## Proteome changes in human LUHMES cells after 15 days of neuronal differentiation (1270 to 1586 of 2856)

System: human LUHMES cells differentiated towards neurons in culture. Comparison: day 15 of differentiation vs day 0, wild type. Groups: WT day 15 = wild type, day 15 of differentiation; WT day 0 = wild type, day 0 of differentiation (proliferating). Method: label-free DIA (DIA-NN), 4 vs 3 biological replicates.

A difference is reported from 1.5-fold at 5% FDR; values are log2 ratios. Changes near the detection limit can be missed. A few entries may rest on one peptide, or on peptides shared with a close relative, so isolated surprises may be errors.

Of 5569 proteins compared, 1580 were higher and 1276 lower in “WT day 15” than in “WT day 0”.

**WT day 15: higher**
• GNAI3 [+1.6, 4/4 agree, q=0.0003]
• EEPD1 [+1.6, 3/3 agree, q=0.004]
• MEX3C [+1.6, 2/2 agree, q=0.03]
• NUDT16 [+1.6, 4/4 agree, q=0.004]
• IMPA1 [+1.6, 4/4 agree, q=6e-05]
• PLEKHA1 [+1.6, 4/4 agree, q=0.003]
• RABEP1 [+1.6, 4/4 agree, q=0.0002]
• CDK5 [+1.6, 4/4 agree, q=2e-05]
• SLC25A24 [+1.6, 4/4 agree, q=0.0001]
• PRXL2A [+1.6, 4/4 agree, q=1e-05]
• ANTXR2 [+1.6, 4/4 agree, q=0.004]
• PFN2 [+1.6, 4/4 agree, q=0.0001]
• MAP1A [+1.6, 4/4 agree, q=2e-05]
• ATP6V1C1 [+1.6, 4/4 agree, q=3e-05]
• PDXP [+1.6, 4/4 agree, q=4e-06]
• DCTN3 [+1.6, 4/4 agree, q=2e-05]
• RAP2C [+1.6, 4/4 agree, q=8e-05]
• RALGAPB [+1.6, 4/4 agree, q=0.0006]
• MTMR9 [+1.6, 4/4 agree, q=0.02]
• ZNF316 [+1.6, 3/3 agree, q=0.03]
• CAMKV [+1.6, 4/4 agree, q=0.0002]
• ARHGEF11 [+1.6, 4/4 agree, q=0.003]
• USP9X [+1.6, 4/4 agree, q=2e-05]
• EPN2 [+1.6, 4/4 agree, q=0.0003]
• NUDT3 [+1.6, 4/4 agree, q=1e-05]
• TOLLIP [+1.6, 4/4 agree, q=4e-05]
• FLOT2 [+1.6, 4/4 agree, q=6e-05]
• PTGR3 [+1.6, 4/4 agree, q=0.0006]
• RNF170 [+1.6, 4/4 agree, q=0.002]
• ATPAF2 [+1.6, 4/4 agree, q=0.0001]
• WFS1 [+1.6, 4/4 agree, q=0.002]
• HSPB1 [+1.6, 4/4 agree, q=0.03]
• ACOT7 [+1.6, 4/4 agree, q=5e-06]
• PTMS [+1.6, 4/4 agree, q=0.0005]
• ACOT9 [+1.6, 4/4 agree, q=2e-05]
• GPX4 [+1.6, 4/4 agree, q=3e-05]
• PYGB [+1.6, 4/4 agree, q=6e-06]
• WIPF2 [+1.6, 4/4 agree, q=0.004]
• RAB5A [+1.6, 4/4 agree, q=3e-05]
• PRKAB1 [+1.6, 3/3 agree, q=0.008]
• CHN1 [+1.6, 4/4 agree, q=0.0008]
• EPB41L5 [+1.6, 4/4 agree, q=0.008]
• ACAD8 [+1.6, 4/4 agree, q=4e-05]
• KATNAL1 [+1.6, 4/4 agree, q=0.003]
• MGST3 [+1.6, 4/4 agree, q=1e-05]
• ATP6V1E1 [+1.6, 4/4 agree, q=1e-05]
• TSPAN9 [+1.6, 4/4 agree, q=0.005]
• SNX24 [+1.6, 4/4 agree, q=0.01]
• LLGL1 [+1.6, 4/4 agree, q=1e-05]
• UBTD2 [+1.6, 4/4 agree, q=0.03]
• CSNK1G2 [+1.6, 4/4 agree, q=0.03]
• MAP7D1 [+1.5, 4/4 agree, q=7e-05]
• SPECC1L [+1.5, 4/4 agree, q=0.0004]
• ACOT13 [+1.5, 4/4 agree, q=0.0009]
• RAB10 [+1.5, 4/4 agree, q=7e-05]
• RTN4RL2 [+1.5, 4/4 agree, q=0.0003]
• CLASP1 [+1.5, 4/4 agree, q=9e-06]
• PTPRF [+1.5, 4/4 agree, q=0.002]
• FLNB [+1.5, 4/4 agree, q=1e-05]
• MYO18A [+1.5, 4/4 agree, q=8e-05]
• DCTN2 [+1.5, 4/4 agree, q=3e-06]
• PPP2CB [+1.5, 4/4 agree, q=0.001]
• DCTN4 [+1.5, 4/4 agree, q=1e-05]
• MARK1 [+1.5, 3/3 agree, q=0.02]
• HK1 [+1.5, 4/4 agree, q=6e-06]
• DYNLRB1 [+1.5, 4/4 agree, q=8e-06]
• SNX15 [+1.5, 3/3 agree, q=0.01]
• NPTN [+1.5, 4/4 agree, q=0.0007]
• OGA [+1.5, 4/4 agree, q=2e-05]
• MAD2L1BP [+1.5, 3/3 agree, q=0.02]
• VPS41 [+1.5, 4/4 agree, q=0.01]
• PRKRA [+1.5, 4/4 agree, q=3e-05]
• AKT3 [+1.5, 4/4 agree, q=0.01]
• ARR3 [+1.5, 4/4 agree, q=0.008]
• MAPK10 [+1.5, 4/4 agree, q=0.002]
• FAHD1 [+1.5, 4/4 agree, q=0.0003]
• NCS1 [+1.5, 4/4 agree, q=0.0002]
• H1-10 [+1.5, 4/4 agree, q=2e-05]
• SLC9A1 [+1.5, 3/3 agree, q=0.02]
• FARP1 [+1.5, 4/4 agree, q=7e-05]
• TBC1D17 [+1.5, 4/4 agree, q=0.0002]
• PPP3CA [+1.5, 4/4 agree, q=9e-06]
• LRCH1 [+1.5, 4/4 agree, q=0.0004]
• RTCA [+1.5, 4/4 agree, q=0.0001]
• ARID3B [+1.5, 4/4 agree, q=0.003]
• MPZL1 [+1.5, 4/4 agree, q=0.04]
• BCAR1 [+1.5, 4/4 agree, q=4e-05]
• MVK [+1.5, 4/4 agree, q=2e-05]
• TGOLN2 [+1.5, 4/4 agree, q=0.001]
• RALY [+1.5, 4/4 agree, q=2e-05]
• CAMK2G [+1.5, 4/4 agree, q=0.0005]
• PDK1 [+1.5, 4/4 agree, q=0.0006]
• EXOC6B [+1.5, 4/4 agree, q=0.04]
• DUSP9 [+1.5, 2/2 agree, q=0.03]
• KBTBD11 [+1.5, 4/4 agree, q=2e-05]
• AP2A2 [+1.5, 4/4 agree, q=7e-06]
• MTNAP1 [+1.5, 2/2 agree, q=0.04]
• MAP4K4 [+1.5, 4/4 agree, q=0.0001]
• ACTR1A [+1.5, 4/4 agree, q=2e-05]
• RAC3 [+1.5, 3/3 agree, q=0.0005]
• SNX4 [+1.5, 4/4 agree, q=3e-05]
• CYTH2 [+1.5, 4/4 agree, q=0.0008]
• EXOC5 [+1.5, 4/4 agree, q=0.0009]
• ARHGEF2 [+1.5, 4/4 agree, q=9e-05]
• KDSR [+1.5, 4/4 agree, q=0.0003]
• IDH2 [+1.5, 4/4 agree, q=8e-05]
• DCTN5 [+1.5, 4/4 agree, q=0.03]
• SGPL1 [+1.5, 4/4 agree, q=0.0009]
• MAP2K4 [+1.4, 4/4 agree, q=0.0007]
• RETREG3 [+1.4, 4/4 agree, q=6e-05]
• UXS1 [+1.4, 4/4 agree, q=0.01]
• TUBB4A [+1.4, 4/4 agree, q=9e-05]
• CLASP2 [+1.4, 4/4 agree, q=5e-05]
• BCL2L13 [+1.4, 4/4 agree, q=0.0002]
• AP2S1 [+1.4, 4/4 agree, q=8e-05]
• AP5B1 [+1.4, 4/4 agree, q=0.02]
• MAP2K6 [+1.4, 4/4 agree, q=0.001]
• MPC1 [+1.4, 3/3 agree, q=0.05]
• LRRC8A [+1.4, 4/4 agree, q=0.0007]
• NCK2 [+1.4, 4/4 agree, q=6e-05]
• YWHAZ [+1.4, 4/4 agree, q=2e-05]
• UGGT1 [+1.4, 4/4 agree, q=2e-05]
• KYAT3 [+1.4, 4/4 agree, q=2e-05]
• IPO13 [+1.4, 4/4 agree, q=0.0004]
• GATD1 [+1.4, 4/4 agree, q=0.0005]
• ACTR10 [+1.4, 4/4 agree, q=2e-05]
• CKAP4 [+1.4, 4/4 agree, q=3e-05]
• ACTR1B [+1.4, 4/4 agree, q=0.002]
• PPP1R9B [+1.4, 4/4 agree, q=9e-05]
• PLGRKT [+1.4, 3/3 agree, q=0.009]
• VPS11 [+1.4, 4/4 agree, q=0.0001]
• EPHB2 [+1.4, 4/4 agree, q=0.0006]
• ABHD10 [+1.4, 4/4 agree, q=8e-05]
• PIN1 [+1.4, 4/4 agree, q=4e-05]
• ACTR3 [+1.4, 4/4 agree, q=6e-06]
• LCMT1 [+1.4, 4/4 agree, q=0.0001]
• VPS26B [+1.4, 4/4 agree, q=0.0002]
• PITPNC1 [+1.4, 4/4 agree, q=0.0002]
• CPT2 [+1.4, 4/4 agree, q=0.0002]
• DSTN [+1.4, 4/4 agree, q=0.0003]
• RTL8A [+1.4, 4/4 agree, q=0.003]
• UBE2Z [+1.4, 4/4 agree, q=0.0003]
• RHBDD2 [+1.4, 4/4 agree, q=0.0002]
• PDXK [+1.4, 4/4 agree, q=4e-05]
• ZNF428 [+1.4, 4/4 agree, q=0.0001]
• MACF1 [+1.4, 4/4 agree, q=1e-05]
• ACAT2 [+1.4, 4/4 agree, q=9e-05]
• CAMSAP2 [+1.4, 4/4 agree, q=0.0004]
• STARD3NL [+1.4, 4/4 agree, q=0.0001]
• CTSF [+1.4, 2/2 agree, q=0.03]
• ATP6V1H [+1.4, 4/4 agree, q=0.0001]
• FGD4 [+1.4, 4/4 agree, q=0.0007]
• HMGN4 [+1.4, 4/4 agree, q=0.0006]
• CAMKK2 [+1.4, 4/4 agree, q=0.0003]
• MAP1S [+1.4, 4/4 agree, q=7e-05]
• KIF3B [+1.4, 4/4 agree, q=0.05]
• PPP3R1 [+1.4, 4/4 agree, q=9e-05]
• PSEN1 [+1.4, 4/4 agree, q=0.0006]
• MYADM [+1.4, 4/4 agree, q=0.0006]

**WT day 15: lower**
• ROMO1 [-1.5, 3/3 agree, q=0.0003]
• ASF1B [-1.5, 3/3 agree, q=0.006]
• GGA2 [-1.4, 2/2 agree, q=0.002]
• PTCD1 [-1.4, 4/4 agree, q=0.004]
• STK26 [-1.4, 3/3 agree, q=0.0002]
• ZC3H15 [-1.4, 4/4 agree, q=9e-05]
• CACYBP [-1.4, 4/4 agree, q=4e-05]
• TMA16 [-1.4, 4/4 agree, q=0.0006]
• FUT2 [-1.4, 2/2 agree, q=0.02]
• CD2AP [-1.4, 2/2 agree, q=0.007]
• POGLUT3 [-1.4, 3/3 agree, q=0.002]
• PPIL2 [-1.4, 4/4 agree, q=0.02]
• RPL21 [-1.4, 4/4 agree, q=0.0001]
• NCBP2AS2 [-1.4, 3/3 agree, q=0.007]
• CHLSN [-1.4, 4/4 agree, q=5e-05]
• PFKP [-1.4, 4/4 agree, q=0.001]
• RPL37A [-1.4, 4/4 agree, q=0.0007]
• GART [-1.4, 4/4 agree, q=5e-06]
• EEF1D [-1.4, 4/4 agree, q=2e-05]
• RPS12 [-1.4, 4/4 agree, q=0.0002]
• BTF3 [-1.4, 4/4 agree, q=0.0007]
• RPS23 [-1.4, 4/4 agree, q=0.0008]
• UBAP2 [-1.4, 4/4 agree, q=0.0003]
• MAT2B [-1.4, 4/4 agree, q=9e-05]
• HNRNPF [-1.4, 4/4 agree, q=6e-05]
• MRPL41 [-1.4, 4/4 agree, q=0.007]
• LTA4H [-1.4, 4/4 agree, q=2e-05]
• POLR1C [-1.4, 4/4 agree, q=0.0002]
• RPLP1 [-1.4, 4/4 agree, q=0.0008]
• MIX23 [-1.4, 4/4 agree, q=0.0009]
• ECPAS [-1.4, 4/4 agree, q=2e-05]
• TBC1D15 [-1.4, 4/4 agree, q=5e-05]
• EXOSC2 [-1.4, 4/4 agree, q=3e-05]
• KRR1 [-1.4, 4/4 agree, q=0.0002]
• DNAJA3 [-1.4, 4/4 agree, q=0.0003]
• FCF1 [-1.4, 3/3 agree, q=0.01]
• COQ8A [-1.4, 4/4 agree, q=6e-05]
• MSH6 [-1.4, 4/4 agree, q=2e-05]
• NUP37 [-1.4, 4/4 agree, q=0.005]
• SRA1 [-1.4, 2/2 agree, q=0.02]
• RPS2 [-1.4, 4/4 agree, q=1e-05]
• RPS3 [-1.4, 4/4 agree, q=1e-05]
• PA2G4 [-1.4, 4/4 agree, q=5e-05]
• FKBP4 [-1.4, 4/4 agree, q=1e-05]
• FANCI [-1.4, 3/3 agree, q=0.002]
• EXOSC10 [-1.4, 4/4 agree, q=3e-05]
• DDX55 [-1.4, 3/3 agree, q=0.01]
• NAA20 [-1.4, 3/3 agree, q=0.0006]
• RPL36A [-1.4, 4/4 agree, q=0.0006]
• SYF2 [-1.4, 3/3 agree, q=0.03]
• DDX50 [-1.4, 4/4 agree, q=0.0003]
• NOL7 [-1.4, 3/3 agree, q=0.003]
• AAMP [-1.4, 4/4 agree, q=0.0004]
• SCLY [-1.3, 4/4 agree, q=0.0003]
• PSMG2 [-1.3, 4/4 agree, q=0.002]
• TLN1 [-1.3, 4/4 agree, q=2e-05]
• SLC19A1 [-1.3, 4/4 agree, q=0.0007]
• ABCE1 [-1.3, 4/4 agree, q=7e-05]
• ERLIN1 [-1.3, 2/2 agree, q=0.003]
• POLR2E [-1.3, 4/4 agree, q=4e-05]
• METTL13 [-1.3, 4/4 agree, q=0.0003]
• SLC5A6 [-1.3, 4/4 agree, q=0.0003]
• RANGAP1 [-1.3, 4/4 agree, q=3e-05]
• MCAT [-1.3, 3/3 agree, q=0.0006]
• RPL9 [-1.3, 4/4 agree, q=9e-05]
• RPL27A [-1.3, 4/4 agree, q=4e-05]
• MCOLN3 [-1.3, 3/3 agree, q=0.009]
• TIMM13 [-1.3, 4/4 agree, q=0.0003]
• RPL32 [-1.3, 4/4 agree, q=2e-05]
• ACTR5 [-1.3, 3/3 agree, q=0.006]
• NASP [-1.3, 4/4 agree, q=9e-05]
• EXOSC6 [-1.3, 4/4 agree, q=0.0003]
• TIMM50 [-1.3, 4/4 agree, q=9e-05]
• COIL [-1.3, 4/4 agree, q=0.0002]
• PNKD [-1.3, 3/3 agree, q=0.05]
• SSRP1 [-1.3, 4/4 agree, q=9e-06]
• PDCL3 [-1.3, 4/4 agree, q=0.0001]
• RPL23 [-1.3, 4/4 agree, q=9e-06]
• RPLP0 [-1.3, 4/4 agree, q=3e-05]
• SNX5 [-1.3, 4/4 agree, q=0.0002]
• GPAM [-1.3, 3/3 agree, q=0.03]
• RPS18 [-1.3, 4/4 agree, q=0.0007]
• EXOSC8 [-1.3, 4/4 agree, q=0.001]
• RBMX2 [-1.3, 3/3 agree, q=0.04]
• EARS2 [-1.3, 4/4 agree, q=8e-05]
• RPS20 [-1.3, 4/4 agree, q=0.002]
• ZC3HAV1L [-1.3, 3/3 agree, q=0.01]
• RPS7 [-1.3, 4/4 agree, q=0.002]
• TMEM70 [-1.3, 4/4 agree, q=0.006]
• C1QBP [-1.3, 4/4 agree, q=0.006]
• HAT1 [-1.3, 3/3 agree, q=9e-05]
• NSMCE3 [-1.3, 4/4 agree, q=0.004]
• RPS3A [-1.3, 4/4 agree, q=2e-05]
• RPL12 [-1.3, 4/4 agree, q=9e-06]
• COA7 [-1.3, 4/4 agree, q=0.0005]
• MRPS6 [-1.3, 4/4 agree, q=0.0001]
• MYCBP [-1.3, 3/3 agree, q=0.0005]
• CEPT1 [-1.3, 3/3 agree, q=0.0004]
• RPL17 [-1.3, 4/4 agree, q=2e-05]
• DHODH [-1.3, 4/4 agree, q=0.006]
• MED9 [-1.3, 2/2 agree, q=0.04]
• QTRT1 [-1.3, 3/3 agree, q=0.0002]
• MRPL14 [-1.3, 4/4 agree, q=0.02]
• MOB1B/MOB1A [-1.3, 4/4 agree, q=0.0009]
• MRPS27 [-1.3, 4/4 agree, q=6e-05]
• RPS16 [-1.3, 4/4 agree, q=0.0007]
• MNAT1 [-1.3, 3/3 agree, q=0.009]
• ZNF830 [-1.3, 3/3 agree, q=0.01]
• RPL5 [-1.3, 4/4 agree, q=9e-05]
• AFG2A [-1.3, 3/3 agree, q=0.002]
• TBRG4 [-1.3, 4/4 agree, q=0.0004]
• TOMM34 [-1.3, 4/4 agree, q=0.0009]
• RPS5 [-1.3, 4/4 agree, q=0.0002]
• SUCLG2 [-1.3, 3/3 agree, q=0.0004]
• RPL3 [-1.3, 4/4 agree, q=7e-05]
• PPIF [-1.3, 4/4 agree, q=0.002]
• RPL14 [-1.3, 4/4 agree, q=8e-06]
• ABCF1 [-1.3, 4/4 agree, q=4e-05]
• PC [-1.3, 4/4 agree, q=0.0003]
• TELO2 [-1.3, 4/4 agree, q=0.0003]
• ISOC1 [-1.3, 4/4 agree, q=0.0001]
• RPS27 [-1.3, 4/4 agree, q=0.003]
• PAXIP1 [-1.3, 3/3 agree, q=0.05]
• MRPS26 [-1.3, 3/3 agree, q=0.005]
• FBXO22 [-1.3, 4/4 agree, q=0.0003]
• FAM120A [-1.3, 3/3 agree, q=0.001]
• TAF4 [-1.3, 3/3 agree, q=0.04]
• FBL [-1.3, 4/4 agree, q=1e-05]
• RACK1 [-1.3, 4/4 agree, q=0.0003]
• PARP2 [-1.3, 3/3 agree, q=0.04]
• TDP2 [-1.3, 3/3 agree, q=0.003]
• CDK5RAP3 [-1.3, 4/4 agree, q=0.001]
• ELOVL5 [-1.3, 4/4 agree, q=0.0001]
• BRD2 [-1.3, 3/3 agree, q=0.02]
• TSEN34 [-1.2, 4/4 agree, q=0.0003]
• RTF2 [-1.2, 4/4 agree, q=0.002]
• EIF3M [-1.2, 4/4 agree, q=0.001]
• PPP2R1B [-1.2, 4/4 agree, q=0.007]
• UTP6 [-1.2, 4/4 agree, q=0.0001]
• RPS19 [-1.2, 4/4 agree, q=0.0007]
• RPL8 [-1.2, 4/4 agree, q=6e-05]
• COMMD4 [-1.2, 3/3 agree, q=0.003]
• RPL30 [-1.2, 4/4 agree, q=7e-05]
• RPS11 [-1.2, 4/4 agree, q=5e-05]
• EIF1AX [-1.2, 4/4 agree, q=0.01]
• NAP1L1 [-1.2, 4/4 agree, q=0.0003]
• PMS1 [-1.2, 3/3 agree, q=0.003]
• NT5DC1 [-1.2, 3/3 agree, q=0.0003]
• POLR3B [-1.2, 3/3 agree, q=0.002]
• YARS2 [-1.2, 4/4 agree, q=0.0002]
• RPS17 [-1.2, 4/4 agree, q=0.003]
• IPO7 [-1.2, 4/4 agree, q=0.0003]
• PLOD3 [-1.2, 3/3 agree, q=0.003]
• COMMD1 [-1.2, 3/3 agree, q=0.04]
• MRPS7 [-1.2, 3/3 agree, q=0.0002]
• CIAO2A [-1.2, 4/4 agree, q=0.001]
• NME2 [-1.2, 4/4 agree, q=6e-05]
• CHORDC1 [-1.2, 4/4 agree, q=0.0003]